## Bos taurus Conserved oligomeric Golgi complex subunit 4 (COG4)

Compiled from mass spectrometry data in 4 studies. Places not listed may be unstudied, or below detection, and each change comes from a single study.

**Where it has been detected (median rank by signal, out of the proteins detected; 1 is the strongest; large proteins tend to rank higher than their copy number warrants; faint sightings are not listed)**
- testis	rank 1900 of 4400 (1 study)
- submandibular gland	rank 1700 of 3100 (1 study)
- granulosa cells	rank 2000 of 4100 (1 study)
- anterior pituitary	rank 2300 of 3800 (1 study)